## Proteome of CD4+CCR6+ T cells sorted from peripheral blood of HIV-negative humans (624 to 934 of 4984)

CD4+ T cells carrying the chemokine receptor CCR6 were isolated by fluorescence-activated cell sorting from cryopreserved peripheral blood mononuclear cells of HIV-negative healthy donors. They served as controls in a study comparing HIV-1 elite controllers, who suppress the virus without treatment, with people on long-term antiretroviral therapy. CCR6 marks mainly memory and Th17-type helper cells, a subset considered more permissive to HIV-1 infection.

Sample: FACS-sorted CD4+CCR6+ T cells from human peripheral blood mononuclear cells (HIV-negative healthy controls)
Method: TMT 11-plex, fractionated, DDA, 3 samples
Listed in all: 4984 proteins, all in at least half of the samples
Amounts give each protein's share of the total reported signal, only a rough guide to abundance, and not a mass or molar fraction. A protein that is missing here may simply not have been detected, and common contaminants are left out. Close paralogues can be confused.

ERH (Enhancer of rudimentary homolog) [P84090]  380 ppm
PSMD11 (26S proteasome non-ATPase regulatory subunit 11) [O00231]  370 ppm
ITGB3 (Integrin beta-3) [P05106]  370 ppm
STAT3 (Signal transducer and activator of transcription 3) [P40763]  370 ppm
MYO18A (Unconventional myosin-XVIIIa) [Q92614]  370 ppm
VPS13C (Intermembrane lipid transfer protein VPS13C) [Q709C8]  370 ppm
LRRFIP1 (Leucine-rich repeat flightless-interacting protein 1) [Q32MZ4]  370 ppm
IST1 (IST1 homolog) [P53990]  370 ppm
RGS10 (Regulator of G-protein signaling 10) [O43665]  370 ppm
NIBAN1 (Protein Niban 1) [Q9BZQ8]  370 ppm
EIF4A1 (Eukaryotic initiation factor 4A-I) [P60842]  370 ppm
DDX23 (Probable ATP-dependent RNA helicase DDX23) [Q9BUQ8]  370 ppm
AP2B1 (AP-2 complex subunit beta) [P63010]  370 ppm
NME2 (Nucleoside diphosphate kinase B) [P22392]  370 ppm
TSN (Translin) [Q15631]  370 ppm
LYZ (Lysozyme C) [P61626]  370 ppm
PSMA5 (Proteasome subunit alpha type-5) [P28066]  370 ppm
NDUFA9 (NADH dehydrogenase [ubiquinone] 1 alpha subcomplex subunit 9, mitochondrial) [Q16795]  370 ppm
DNAJC9 (DnaJ homolog subfamily C member 9) [Q8WXX5]  370 ppm
ABCE1 (ATP-binding cassette sub-family E member 1) [P61221]  370 ppm
ADD3 (Gamma-adducin) [Q9UEY8]  370 ppm
OTUB1 (Ubiquitin thioesterase OTUB1) [Q96FW1]  360 ppm
SACM1L (Phosphatidylinositol-3-phosphatase SAC1) [Q9NTJ5]  360 ppm
GLG1 (Golgi apparatus protein 1) [Q92896]  360 ppm
NDUFA4 (Cytochrome c oxidase subunit NDUFA4) [O00483]  360 ppm
SLC25A24 (Mitochondrial adenyl nucleotide antiporter SLC25A24) [Q6NUK1]  360 ppm
RPS17 (Small ribosomal subunit protein eS17) [P08708]  360 ppm
DDX21 (Nucleolar RNA helicase 2) [Q9NR30]  360 ppm
CCAR1 (Cell division cycle and apoptosis regulator protein 1) [Q8IX12]  360 ppm
BCAP31 (B-cell receptor-associated protein 31) [P51572]  360 ppm
PREP (Prolyl endopeptidase) [P48147]  360 ppm
PTK2B (Protein-tyrosine kinase 2-beta) [Q14289]  360 ppm
CAPG (Macrophage-capping protein) [P40121]  360 ppm
GSPT1 (Eukaryotic peptide chain release factor GTP-binding subunit ERF3A) [P15170]  350 ppm
GARS1 (Glycine--tRNA ligase) [P41250]  350 ppm
PSMB1 (Proteasome subunit beta type-1) [P20618]  350 ppm
PSMD14 (26S proteasome non-ATPase regulatory subunit 14) [O00487]  350 ppm
OXCT1 (Succinyl-CoA:3-ketoacid coenzyme A transferase 1, mitochondrial) [P55809]  350 ppm
GYG1 (Glycogenin-1) [P46976]  350 ppm
RAD23B (UV excision repair protein RAD23 homolog B) [P54727]  350 ppm
PIK3CD (Phosphatidylinositol 4,5-bisphosphate 3-kinase catalytic subunit delta isoform) [O00329]  350 ppm
PDHA1 (Pyruvate dehydrogenase E1 component subunit alpha, somatic form, mitochondrial) [P08559]  350 ppm
FKBP3 (Peptidyl-prolyl cis-trans isomerase FKBP3) [Q00688]  350 ppm
THRAP3 (Thyroid hormone receptor-associated protein 3) [Q9Y2W1]  350 ppm
GART (Trifunctional purine biosynthetic protein adenosine-3) [P22102]  350 ppm
TPT1 (Translationally-controlled tumor protein) [P13693]  350 ppm
SLC25A5 (ADP/ATP translocase 2) [P05141]  350 ppm
ACAP1 (Arf-GAP with coiled-coil, ANK repeat and PH domain-containing protein 1) [Q15027]  350 ppm
PSMD4 (26S proteasome non-ATPase regulatory subunit 4) [P55036]  350 ppm
KCNAB2 (Voltage-gated potassium channel subunit beta-2) [Q13303]  340 ppm
TOR1AIP1 (Torsin-1A-interacting protein 1) [Q5JTV8]  340 ppm
SH3BGRL3 (SH3 domain-binding glutamic acid-rich-like protein 3) [Q9H299]  340 ppm
CD4 (T-cell surface glycoprotein CD4) [P01730]  340 ppm
H1-0 (Histone H1.0) [P07305]  340 ppm
CRIP1 (Cysteine-rich protein 1) [P50238]  340 ppm
IMPDH2 (Inosine-5'-monophosphate dehydrogenase 2) [P12268]  340 ppm
OSTF1 (Osteoclast-stimulating factor 1) [Q92882]  340 ppm
UFL1 (E3 UFM1-protein ligase 1) [O94874]  340 ppm
RPL12 (Large ribosomal subunit protein uL11) [P30050]  340 ppm
AK3 (GTP:AMP phosphotransferase AK3, mitochondrial) [Q9UIJ7]  340 ppm
ADSL (Adenylosuccinate lyase) [P30566]  340 ppm
DDOST (Dolichyl-diphosphooligosaccharide--protein glycosyltransferase 48 kDa subunit) [P39656]  340 ppm
PCMT1 (Protein-L-isoaspartate(D-aspartate) O-methyltransferase) [P22061]  340 ppm
NSUN2 (RNA cytosine C(5)-methyltransferase NSUN2) [Q08J23]  340 ppm
RAP1B (Ras-related protein Rap-1b) [P61224]  340 ppm
PIK3R1 (Phosphatidylinositol 3-kinase regulatory subunit alpha) [P27986]  340 ppm
PAICS (Bifunctional phosphoribosylaminoimidazole carboxylase/phosphoribosylaminoimidazole succinocarboxamide synthetase) [P22234]  340 ppm
PSMC6 (26S proteasome regulatory subunit 10B) [P62333]  340 ppm
ME2 (NAD-dependent malic enzyme, mitochondrial) [P23368]  340 ppm
CD48 (CD48 antigen) [P09326]  340 ppm
GRK2 (Beta-adrenergic receptor kinase 1) [P25098]  330 ppm
FKBP4 (Peptidyl-prolyl cis-trans isomerase FKBP4) [Q02790]  330 ppm
IDH1 (Isocitrate dehydrogenase [NADP] cytoplasmic) [O75874]  330 ppm
MAPRE2 (Microtubule-associated protein RP/EB family member 2) [Q15555]  330 ppm
PML (Protein PML) [P29590]  330 ppm
SNX2 (Sorting nexin-2) [O60749]  330 ppm
TMA7 (Translation machinery-associated protein 7) [Q9Y2S6]  330 ppm
PAXX (Protein PAXX) [Q9BUH6]  330 ppm
RAB14 (Ras-related protein Rab-14) [P61106]  330 ppm
SRP72 (Signal recognition particle subunit SRP72) [O76094]  330 ppm
RIGI (Antiviral innate immune response receptor RIG-I) [O95786]  330 ppm
BAZ1B (Tyrosine-protein kinase BAZ1B) [Q9UIG0]  330 ppm
SRSF7 (Serine/arginine-rich splicing factor 7) [Q16629]  330 ppm
MYL12B (Myosin regulatory light chain 12B) [O14950]  330 ppm
ARHGAP30 (Rho GTPase-activating protein 30) [Q7Z6I6]  330 ppm
HUWE1 (E3 ubiquitin-protein ligase HUWE1) [Q7Z6Z7]  330 ppm
CD2AP (CD2-associated protein) [Q9Y5K6]  320 ppm
HEXB (Beta-hexosaminidase subunit beta) [P07686]  320 ppm
PDS5A (Sister chromatid cohesion protein PDS5 homolog A) [Q29RF7]  320 ppm
SUPT5H (Transcription elongation factor SPT5) [O00267]  320 ppm
IGF2R (Cation-independent mannose-6-phosphate receptor) [P11717]  320 ppm
OAS2 (2'-5'-oligoadenylate synthase 2) [P29728]  320 ppm
DOK2 (Docking protein 2) [O60496]  320 ppm
PCNA (Proliferating cell nuclear antigen) [P12004]  320 ppm
RAD50 (DNA repair protein RAD50) [Q92878]  320 ppm
DLAT (Dihydrolipoyllysine-residue acetyltransferase component of pyruvate dehydrogenase complex, mitochondrial) [P10515]  320 ppm
RPA2 (Replication protein A 32 kDa subunit) [P15927]  320 ppm
GZMA (Granzyme A) [P12544]  320 ppm
RNPEP (Aminopeptidase B) [Q9H4A4]  320 ppm
BIN1 (Myc box-dependent-interacting protein 1) [O00499]  320 ppm
ADK (Adenosine kinase) [P55263]  320 ppm
RPL11 (Large ribosomal subunit protein uL5) [P62913]  320 ppm
TWF2 (Twinfilin-2) [Q6IBS0]  320 ppm
SLC25A12 (Electrogenic aspartate/glutamate antiporter SLC25A12, mitochondrial) [O75746]  320 ppm
ABHD10 (Palmitoyl-protein thioesterase ABHD10, mitochondrial) [Q9NUJ1]  320 ppm
COL1A2 (Collagen alpha-2(I) chain) [P08123]  320 ppm
HMOX2 (Heme oxygenase 2) [P30519]  320 ppm
DDX24 (ATP-dependent RNA helicase DDX24) [Q9GZR7]  320 ppm
PSMC5 (26S proteasome regulatory subunit 8) [P62195]  310 ppm
LARS1 (Leucine--tRNA ligase, cytoplasmic) [Q9P2J5]  310 ppm
SLC25A11 (Mitochondrial 2-oxoglutarate/malate carrier protein) [Q02978]  310 ppm
S100A6 (Protein S100-A6) [P06703]  310 ppm
PRPF6 (Pre-mRNA-processing factor 6) [O94906]  310 ppm
POLR2B (DNA-directed RNA polymerase II subunit RPB2) [P30876]  310 ppm
CPNE1 (Copine-1) [Q99829]  310 ppm
GRHPR (Glyoxylate reductase/hydroxypyruvate reductase) [Q9UBQ7]  310 ppm
AAK1 (AP2-associated protein kinase 1) [Q2M2I8]  310 ppm
CSE1L (Exportin-2) [P55060]  310 ppm
SUCLA2 (Succinate--CoA ligase [ADP-forming] subunit beta, mitochondrial) [Q9P2R7]  310 ppm
APEH (Acylamino-acid-releasing enzyme) [P13798]  310 ppm
CARS1 (Cysteine--tRNA ligase, cytoplasmic) [P49589]  310 ppm
PSMB2 (Proteasome subunit beta type-2) [P49721]  310 ppm
SNRNP70 (U1 small nuclear ribonucleoprotein 70 kDa) [P08621]  310 ppm
ESYT2 (Extended synaptotagmin-2) [A0FGR8]  310 ppm
NASP (Nuclear autoantigenic sperm protein) [P49321]  310 ppm
CBR1 (Carbonyl reductase [NADPH] 1) [P16152]  310 ppm
B2M (Beta-2-microglobulin) [P61769]  310 ppm
PCYOX1 (Prenylcysteine oxidase 1) [Q9UHG3]  300 ppm
RPN2 (Dolichyl-diphosphooligosaccharide--protein glycosyltransferase subunit 2) [P04844]  300 ppm
ACADM (Medium-chain specific acyl-CoA dehydrogenase, mitochondrial) [P11310]  300 ppm
CSRP1 (Cysteine and glycine-rich protein 1) [P21291]  300 ppm
RBM39 (RNA-binding protein 39) [Q14498]  300 ppm
NACA (Nascent polypeptide-associated complex subunit alpha, muscle-specific form) [E9PAV3]  300 ppm
THYN1 (Thymocyte nuclear protein 1) [Q9P016]  300 ppm
ADD1 (Alpha-adducin) [P35611]  300 ppm
USP9X (Ubiquitin carboxyl-terminal hydrolase 9X) [Q93008]  300 ppm
BACC1 (BPTF-associated chromatin complex component 1) [Q8IXM2]  300 ppm
CTSB (Cathepsin B) [P07858]  300 ppm
ARHGAP1 (Rho GTPase-activating protein 1) [Q07960]  300 ppm
BLVRA (Biliverdin reductase A) [P53004]  300 ppm
ATP5PB (ATP synthase peripheral stalk subunit b, mitochondrial) [P24539]  300 ppm
SIN3A (Paired amphipathic helix protein Sin3a) [Q96ST3]  300 ppm
RPS20 (Small ribosomal subunit protein uS10) [P60866]  300 ppm
RPL31 (Large ribosomal subunit protein eL31) [P62899]  300 ppm
PSMB8 (Proteasome subunit beta type-8) [P28062]  300 ppm
HMGA1 (High mobility group protein HMG-I/HMG-Y) [P17096]  300 ppm
PPP1R12A (Protein phosphatase 1 regulatory subunit 12A) [O14974]  300 ppm
COL6A1 (Collagen alpha-1(VI) chain) [P12109]  300 ppm
ARHGAP4 (Rho GTPase-activating protein 4) [P98171]  300 ppm
GIMAP5 (GTPase IMAP family member 5) [Q96F15]  290 ppm
SERPINB6 (Serpin B6) [P35237]  290 ppm
DPYD (Dihydropyrimidine dehydrogenase [NADP(+)]) [Q12882]  290 ppm
ANP32E (Acidic leucine-rich nuclear phosphoprotein 32 family member E) [Q9BTT0]  290 ppm
UBR4 (E3 ubiquitin-protein ligase UBR4) [Q5T4S7]  290 ppm
H2AZ2 (Histone H2A.V) [Q71UI9]  290 ppm
PGLS (6-phosphogluconolactonase) [O95336]  290 ppm
EML2 (Echinoderm microtubule-associated protein-like 2) [O95834]  290 ppm
IMPA1 (Inositol monophosphatase 1) [P29218]  290 ppm
PSMA2 (Proteasome subunit alpha type-2) [P25787]  290 ppm
RO60 (RNA-binding protein RO60) [P10155]  290 ppm
U2AF2 (Splicing factor U2AF 65 kDa subunit) [P26368]  290 ppm
U2SURP (U2 snRNP-associated SURP motif-containing protein) [O15042]  290 ppm
FAM120A (Constitutive coactivator of PPAR-gamma-like protein 1) [Q9NZB2]  290 ppm
PCBP2 (Poly(rC)-binding protein 2) [Q15366]  290 ppm
GALM (Galactose mutarotase) [Q96C23]  290 ppm
EIF4B (Eukaryotic translation initiation factor 4B) [P23588]  290 ppm
DCTN2 (Dynactin subunit 2) [Q13561]  290 ppm
GLYR1 (Cytokine-like nuclear factor N-PAC) [Q49A26]  290 ppm
WAS (Actin nucleation-promoting factor WAS) [P42768]  290 ppm
PSMC4 (26S proteasome regulatory subunit 6B) [P43686]  290 ppm
NAPA (Alpha-soluble NSF attachment protein) [P54920]  290 ppm
IGFBP2 (Insulin-like growth factor-binding protein 2) [P18065]  280 ppm
USO1 (General vesicular transport factor p115) [O60763]  280 ppm
CD47 (Leukocyte surface antigen CD47) [Q08722]  280 ppm
TMX1 (Thioredoxin-related transmembrane protein 1) [Q9H3N1]  280 ppm
U2AF1L5 (Splicing factor U2AF 35 kDa subunit-like protein) [P0DN76]  280 ppm
CELF2 (CUGBP Elav-like family member 2) [O95319]  280 ppm
IPO5 (Importin-5) [O00410]  280 ppm
CHD4 (Chromodomain-helicase-DNA-binding protein 4) [Q14839]  280 ppm
TXN (Thioredoxin) [P10599]  280 ppm
PPP6C (Serine/threonine-protein phosphatase 6 catalytic subunit) [O00743]  280 ppm
NUP153 (Nuclear pore complex protein Nup153) [P49790]  280 ppm
EIF3E (Eukaryotic translation initiation factor 3 subunit E) [P60228]  280 ppm
CASP1 (Caspase-1) [P29466]  280 ppm
ATP6V1A (V-type proton ATPase catalytic subunit A) [P38606]  280 ppm
CKAP5 (Cytoskeleton-associated protein 5) [Q14008]  280 ppm
SEPTIN5 (Septin-5) [Q99719]  280 ppm
KHDRBS1 (KH domain-containing, RNA-binding, signal transduction-associated protein 1) [Q07666]  280 ppm
UQCRB (Cytochrome b-c1 complex subunit 7) [P14927]  280 ppm
CPSF6 (Cleavage and polyadenylation specificity factor subunit 6) [Q16630]  280 ppm
CMAS (N-acylneuraminate cytidylyltransferase) [Q8NFW8]  280 ppm
RPL22 (Large ribosomal subunit protein eL22) [P35268]  280 ppm
LPXN (Leupaxin) [O60711]  280 ppm
BZW1 (eIF5-mimic protein 2) [Q7L1Q6]  280 ppm
ABCF1 (ATP-binding cassette sub-family F member 1) [Q8NE71]  280 ppm
SLC25A20 (Mitochondrial carnitine/acylcarnitine carrier protein) [O43772]  280 ppm
PSMD6 (26S proteasome non-ATPase regulatory subunit 6) [Q15008]  280 ppm
SART1 (U4/U6.U5 tri-snRNP-associated protein 1) [O43290]  280 ppm
DPP3 (Dipeptidyl peptidase 3) [Q9NY33]  280 ppm
RPS14 (Small ribosomal subunit protein uS11) [P62263]  280 ppm
AGL (Glycogen debranching enzyme) [P35573]  280 ppm
NAT10 (RNA cytidine acetyltransferase) [Q9H0A0]  280 ppm
CDC5L (Cell division cycle 5-like protein) [Q99459]  270 ppm
THBS1 (Thrombospondin-1) [P07996]  270 ppm
CRYZ (Quinone oxidoreductase) [Q08257]  270 ppm
RTRAF (RNA transcription, translation and transport factor protein) [Q9Y224]  270 ppm
TMEM43 (Transmembrane protein 43) [Q9BTV4]  270 ppm
FGA (Fibrinogen alpha chain) [P02671]  270 ppm
ANXA4 (Annexin A4) [P09525]  270 ppm
ATP1B3 (Sodium/potassium-transporting ATPase subunit beta-3) [P54709]  270 ppm
MNDA (Myeloid cell nuclear differentiation antigen) [P41218]  270 ppm
CRKL (Crk-like protein) [P46109]  270 ppm
PSMC1 (26S proteasome regulatory subunit 4) [P62191]  270 ppm
CMPK1 (UMP-CMP kinase) [P30085]  270 ppm
PLCG1 (1-phosphatidylinositol 4,5-bisphosphate phosphodiesterase gamma-1) [P19174]  270 ppm
ACP1 (Low molecular weight phosphotyrosine protein phosphatase) [P24666]  270 ppm
NCKAP1L (Nck-associated protein 1-like) [P55160]  270 ppm
PSMD5 (26S proteasome non-ATPase regulatory subunit 5) [Q16401]  270 ppm
PURA (Transcriptional activator protein Pur-alpha) [Q00577]  270 ppm
AGK (Acylglycerol kinase, mitochondrial) [Q53H12]  270 ppm
SON (Protein SON) [P18583]  270 ppm
DDX42 (ATP-dependent RNA helicase DDX42) [Q86XP3]  270 ppm
RPL19 (Large ribosomal subunit protein eL19) [P84098]  270 ppm
WARS1 (Tryptophan--tRNA ligase, cytoplasmic) [P23381]  270 ppm
YWHAH (14-3-3 protein eta) [Q04917]  270 ppm
NUP98 (Nuclear pore complex protein Nup98-Nup96) [P52948]  260 ppm
NUP205 (Nuclear pore complex protein Nup205) [Q92621]  260 ppm
USP47 (Ubiquitin carboxyl-terminal hydrolase 47) [Q96K76]  260 ppm
GBP2 (Guanylate-binding protein 2) [P32456]  260 ppm
HNRNPH1 (Heterogeneous nuclear ribonucleoprotein H) [P31943]  260 ppm
OSBP (Oxysterol-binding protein 1) [P22059]  260 ppm
SRP14 (Signal recognition particle 14 kDa protein) [P37108]  260 ppm
SBF1 (Myotubularin-related protein 5) [O95248]  260 ppm
MARS1 (Methionine--tRNA ligase, cytoplasmic) [P56192]  260 ppm
PDAP1 (28 kDa heat- and acid-stable phosphoprotein) [Q13442]  260 ppm
NAP1L4 (Nucleosome assembly protein 1-like 4) [Q99733]  260 ppm
MAGOH (Protein mago nashi homolog) [P61326]  260 ppm
EIF4G1 (Eukaryotic translation initiation factor 4 gamma 1) [Q04637]  260 ppm
ARF3 (ADP-ribosylation factor 3) [P61204]  260 ppm
TBCA (Tubulin-specific chaperone A) [O75347]  260 ppm
AP2A1 (AP-2 complex subunit alpha-1) [O95782]  260 ppm
PDCD5 (Programmed cell death protein 5) [O14737]  260 ppm
HPRT1 (Hypoxanthine-guanine phosphoribosyltransferase) [P00492]  260 ppm
MIF (Macrophage migration inhibitory factor) [P14174]  260 ppm
RBM25 (RNA-binding protein 25) [P49756]  260 ppm
RANGAP1 (Ran GTPase-activating protein 1) [P46060]  260 ppm
PPBP (Platelet basic protein) [P02775]  260 ppm
HSPH1 (Heat shock protein 105 kDa) [Q92598]  260 ppm
RPS23 (Small ribosomal subunit protein uS12) [P62266]  260 ppm
VPS35 (Vacuolar protein sorting-associated protein 35) [Q96QK1]  260 ppm
EML3 (Echinoderm microtubule-associated protein-like 3) [Q32P44]  260 ppm
SAFB (Scaffold attachment factor B1) [Q15424]  260 ppm
SRRM2 (Serine/arginine repetitive matrix protein 2) [Q9UQ35]  260 ppm
SPCS2 (Signal peptidase complex subunit 2) [Q15005]  260 ppm
SRP68 (Signal recognition particle subunit SRP68) [Q9UHB9]  260 ppm
PSPC1 (Paraspeckle component 1) [Q8WXF1]  260 ppm
ALYREF (THO complex subunit 4) [Q86V81]  260 ppm
COPS4 (COP9 signalosome complex subunit 4) [Q9BT78]  260 ppm
WDR44 (WD repeat-containing protein 44) [Q5JSH3]  250 ppm
PKN1 (Serine/threonine-protein kinase N1) [Q16512]  250 ppm
GIMAP7 (GTPase IMAP family member 7) [Q8NHV1]  250 ppm
MTAP (S-methyl-5'-thioadenosine phosphorylase) [Q13126]  250 ppm
THEMIS (Protein THEMIS) [Q8N1K5]  250 ppm
NAGK (N-acetyl-D-glucosamine kinase) [Q9UJ70]  250 ppm
RAE1 (mRNA export factor RAE1) [P78406]  250 ppm
LETM1 (Mitochondrial proton/calcium exchanger protein) [O95202]  250 ppm
AIMP1 (Aminoacyl tRNA synthase complex-interacting multifunctional protein 1) [Q12904]  250 ppm
AP1B1 (AP-1 complex subunit beta-1) [Q10567]  250 ppm
TSNAX (Translin-associated protein X) [Q99598]  250 ppm
CZIB (CXXC motif containing zinc binding protein) [Q9NWV4]  250 ppm
CBX5 (Chromobox protein homolog 5) [P45973]  250 ppm
SBDS (Ribosome maturation protein SBDS) [Q9Y3A5]  250 ppm
TAP1 (Antigen peptide transporter 1) [Q03518]  250 ppm
PNN (Pinin) [Q9H307]  250 ppm
SCP2 (Sterol carrier protein 2) [P22307]  250 ppm
DCTN1 (Dynactin subunit 1) [Q14203]  250 ppm
NFKB2 (Nuclear factor NF-kappa-B p100 subunit) [Q00653]  250 ppm
COX6B1 (Cytochrome c oxidase subunit 6B1) [P14854]  250 ppm
PITPNB (Phosphatidylinositol transfer protein beta isoform) [P48739]  250 ppm
HNRNPH3 (Heterogeneous nuclear ribonucleoprotein H3) [P31942]  250 ppm
NAA15 (N-alpha-acetyltransferase 15, NatA auxiliary subunit) [Q9BXJ9]  250 ppm
PDCD11 (Protein RRP5 homolog) [Q14690]  250 ppm
CD247 (T-cell surface glycoprotein CD3 zeta chain) [P20963]  250 ppm
OAS3 (2'-5'-oligoadenylate synthase 3) [Q9Y6K5]  240 ppm
DCPS (m7GpppX diphosphatase) [Q96C86]  240 ppm
NFATC2 (Nuclear factor of activated T-cells, cytoplasmic 2) [Q13469]  240 ppm
DBI (Acyl-CoA-binding protein) [P07108]  240 ppm
TBC1D10C (Carabin) [Q8IV04]  240 ppm
CACYBP (Calcyclin-binding protein) [Q9HB71]  240 ppm
CAMK4 (Calcium/calmodulin-dependent protein kinase type IV) [Q16566]  240 ppm
GCDH (Glutaryl-CoA dehydrogenase, mitochondrial) [Q92947]  240 ppm
PDCD6 (Programmed cell death protein 6) [O75340]  240 ppm
SNX6 (Sorting nexin-6) [Q9UNH7]  240 ppm
ALDH6A1 (Methylmalonate-semialdehyde/malonate-semialdehyde dehydrogenase [acylating], mitochondrial) [Q02252]  240 ppm
ERAP2 (Endoplasmic reticulum aminopeptidase 2) [Q6P179]  240 ppm
SNX1 (Sorting nexin-1) [Q13596]  240 ppm
ARF6 (ADP-ribosylation factor 6) [P62330]  240 ppm
TRIM25 (E3 ubiquitin/ISG15 ligase TRIM25) [Q14258]  240 ppm
RCC1 (Regulator of chromosome condensation) [P18754]  240 ppm
EIF3G (Eukaryotic translation initiation factor 3 subunit G) [O75821]  240 ppm
MPO (Myeloperoxidase) [P05164]  240 ppm
SEC24C (Protein transport protein Sec24C) [P53992]  240 ppm
THEM4 (Acyl-coenzyme A thioesterase THEM4) [Q5T1C6]  240 ppm
ARHGEF6 (Rho guanine nucleotide exchange factor 6) [Q15052]  240 ppm
AMPD2 (AMP deaminase 2) [Q01433]  240 ppm
ZRANB2 (Zinc finger Ran-binding domain-containing protein 2) [O95218]  240 ppm
ABHD14B (Putative protein-lysine deacylase ABHD14B) [Q96IU4]  240 ppm
CAPZA2 (F-actin-capping protein subunit alpha-2) [P47755]  240 ppm
LANCL1 (Glutathione S-transferase LANCL1) [O43813]  240 ppm
MAP2K1 (Dual specificity mitogen-activated protein kinase kinase 1) [Q02750]  240 ppm
CUL3 (Cullin-3) [Q13618]  240 ppm